== Polar metabolites (negative-ion mode) in whole zebrafish embryos at 48 h post-fertilization ==

Zebrafish embryos were raised to 48 h post-fertilization, kept in their chorions in DMSO-containing medium for 6 h, then pooled, cryo-ground and extracted in 80% methanol. These are the vehicle controls of a study comparing the respiratory Complex I inhibitor rotenone with Fasnall, sold as a fatty acid synthase (FASN) inhibitor but found by the study to inhibit Complex I, and two established FASN inhibitors. Targeted LC-MS in negative-ion mode covers organic acids, sugar phosphates, nucleotides and acyl-CoAs.

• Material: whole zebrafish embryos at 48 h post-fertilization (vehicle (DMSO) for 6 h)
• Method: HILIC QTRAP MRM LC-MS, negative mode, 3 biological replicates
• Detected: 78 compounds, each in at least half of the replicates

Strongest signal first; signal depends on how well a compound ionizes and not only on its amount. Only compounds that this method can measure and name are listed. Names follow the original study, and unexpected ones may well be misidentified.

{"Rank": 1, "Compound": "Citric acid or Isocitric acid", "Detected in": "3/3"}
{"Rank": 2, "Compound": "N-Acetylaspartic acid", "Detected in": "3/3"}
{"Rank": 3, "Compound": "Citric acid", "Detected in": "3/3"}
{"Rank": 4, "Compound": "Phenylalanine", "Detected in": "3/3"}
{"Rank": 5, "Compound": "Glutamic acid", "Detected in": "3/3"}
{"Rank": 6, "Compound": "Phosphocreatine", "Detected in": "3/3"}
{"Rank": 7, "Compound": "Malic acid", "Detected in": "3/3"}
{"Rank": 8, "Compound": "Taurine", "Detected in": "3/3"}
{"Rank": 9, "Compound": "Uric acid", "Detected in": "3/3"}
{"Rank": 10, "Compound": "Aspartic acid", "Detected in": "3/3"}
{"Rank": 11, "Compound": "Lactic acid", "Detected in": "3/3"}
{"Rank": 12, "Compound": "Phosphoethanolamine", "Detected in": "3/3"}
{"Rank": 13, "Compound": "Palmitic acid", "Detected in": "3/3"}
{"Rank": 14, "Compound": "dGDP", "Detected in": "3/3"}
{"Rank": 15, "Compound": "Glucose", "Detected in": "3/3"}
{"Rank": 16, "Compound": "AMP", "Detected in": "3/3"}
{"Rank": 17, "Compound": "Glycerol 3-phosphate", "Detected in": "3/3"}
{"Rank": 18, "Compound": "UDP-N-acetylglucosamine", "Detected in": "3/3"}
{"Rank": 19, "Compound": "UDP-glucose", "Detected in": "3/3"}
{"Rank": 20, "Compound": "2-Oxoglutaric acid", "Detected in": "3/3"}
{"Rank": 21, "Compound": "Asparagine", "Detected in": "3/3"}
{"Rank": 22, "Compound": "NAD+", "Detected in": "3/3"}
{"Rank": 23, "Compound": "Mannose", "Detected in": "3/3"}
{"Rank": 24, "Compound": "cis-Aconitic acid", "Detected in": "3/3"}
{"Rank": 25, "Compound": "Isocitric acid", "Detected in": "3/3"}
{"Rank": 26, "Compound": "UTP", "Detected in": "3/3"}
{"Rank": 27, "Compound": "Myristic acid", "Detected in": "3/3"}
{"Rank": 28, "Compound": "Stearic acid", "Detected in": "3/3"}
{"Rank": 29, "Compound": "Citrulline", "Detected in": "3/3"}
{"Rank": 30, "Compound": "Fumaric acid", "Detected in": "3/3"}
{"Rank": 31, "Compound": "UDP", "Detected in": "3/3"}
{"Rank": 32, "Compound": "3-Phosphoglyceric acid", "Detected in": "3/3"}
{"Rank": 33, "Compound": "Phosphoenolpyruvic acid", "Detected in": "3/3"}
{"Rank": 34, "Compound": "O-Acetylserine", "Detected in": "3/3"}
{"Rank": 35, "Compound": "Succinic acid", "Detected in": "3/3"}
{"Rank": 36, "Compound": "GMP", "Detected in": "3/3"}
{"Rank": 37, "Compound": "Oxalic acid", "Detected in": "3/3"}
{"Rank": 38, "Compound": "3-Hydroxyisobutyric acid", "Detected in": "3/3"}
{"Rank": 39, "Compound": "Dihydroxyacetone phosphate", "Detected in": "3/3"}
{"Rank": 40, "Compound": "IMP", "Detected in": "3/3"}
{"Rank": 41, "Compound": "Xanthine", "Detected in": "3/3"}
{"Rank": 42, "Compound": "Glucose 1-phosphate", "Detected in": "2/3"}
{"Rank": 43, "Compound": "NADP+", "Detected in": "3/3"}
{"Rank": 44, "Compound": "Cystine", "Detected in": "3/3"}
{"Rank": 45, "Compound": "CDP", "Detected in": "3/3"}
{"Rank": 46, "Compound": "GSSG", "Detected in": "3/3"}
{"Rank": 47, "Compound": "O-Phosphoserine", "Detected in": "3/3"}
{"Rank": 48, "Compound": "Malonic acid", "Detected in": "3/3"}
{"Rank": 49, "Compound": "Uridine", "Detected in": "3/3"}
{"Rank": 50, "Compound": "Cellobiose", "Detected in": "3/3"}
{"Rank": 51, "Compound": "Glycerol 1-phosphate", "Detected in": "3/3"}
{"Rank": 52, "Compound": "Indole-3-carboxylic acid", "Detected in": "3/3"}
{"Rank": 53, "Compound": "Orotic acid", "Detected in": "3/3"}
{"Rank": 54, "Compound": "Ascorbic acid", "Detected in": "3/3"}
{"Rank": 55, "Compound": "Phosphoserine", "Detected in": "3/3"}
{"Rank": 56, "Compound": "Hippuric acid", "Detected in": "3/3"}
{"Rank": 57, "Compound": "Xanthosine", "Detected in": "3/3"}
{"Rank": 58, "Compound": "N-Acetylleucine", "Detected in": "3/3"}
{"Rank": 59, "Compound": "Trehalose", "Detected in": "3/3"}
{"Rank": 60, "Compound": "Pyroglutamic acid", "Detected in": "3/3"}
{"Rank": 61, "Compound": "NADPH", "Detected in": "3/3"}
{"Rank": 62, "Compound": "FAD", "Detected in": "3/3"}
{"Rank": 63, "Compound": "Acetyl-CoA", "Detected in": "3/3"}
{"Rank": 64, "Compound": "N-Acetylglycine", "Detected in": "3/3"}
{"Rank": 65, "Compound": "Mannitol", "Detected in": "3/3"}
{"Rank": 66, "Compound": "Sorbitol", "Detected in": "3/3"}
{"Rank": 67, "Compound": "Sucrose", "Detected in": "3/3"}
{"Rank": 68, "Compound": "Deoxyuridine", "Detected in": "3/3"}
{"Rank": 69, "Compound": "Homocysteic acid", "Detected in": "3/3"}
{"Rank": 70, "Compound": "Coenzyme A", "Detected in": "3/3"}
{"Rank": 71, "Compound": "Formylmethionine", "Detected in": "3/3"}
{"Rank": 72, "Compound": "NADH", "Detected in": "3/3"}
{"Rank": 73, "Compound": "Succinyl-CoA", "Detected in": "3/3"}
{"Rank": 74, "Compound": "Propionyl-CoA", "Detected in": "3/3"}
{"Rank": 75, "Compound": "Malonyl-CoA", "Detected in": "3/3"}
{"Rank": 76, "Compound": "Lauroyl-CoA", "Detected in": "3/3"}
{"Rank": 77, "Compound": "Palmitoyl-CoA", "Detected in": "3/3"}
{"Rank": 78, "Compound": "HMG-CoA", "Detected in": "2/3"}

Citrate/isocitrate and N-acetylaspartate lead the list, followed by citrate, phenylalanine, glutamate, phosphocreatine, malate and taurine, consistent with active TCA-cycle and nervous-system metabolism in a developing vertebrate. Whole embryos include the yolk, which contributes its own metabolites. NADH and several acyl-CoAs, including malonyl-CoA and succinyl-CoA, were not detected.